**Rattus norvegicus Adam1 (Disintegrin and metalloproteinase domain-containing protein 1) [P70505]**

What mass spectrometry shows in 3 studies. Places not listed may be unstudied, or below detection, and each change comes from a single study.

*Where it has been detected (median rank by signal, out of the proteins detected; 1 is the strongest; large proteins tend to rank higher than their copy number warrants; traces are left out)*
kidney — no. 1600 of 2900 (1 study)
testis — no. 1800 of 2900 (3 studies, 1600 to 1900)

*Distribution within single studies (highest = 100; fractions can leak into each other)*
heart 100, kidney 26, testis 10, lung 7
testis 100

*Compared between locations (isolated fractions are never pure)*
Rattus norvegicus | kidney vs lung | 3.6-fold higher (n=8, technical repeats)
Rattus norvegicus | testis vs kidney | quantified only in testis (n=4)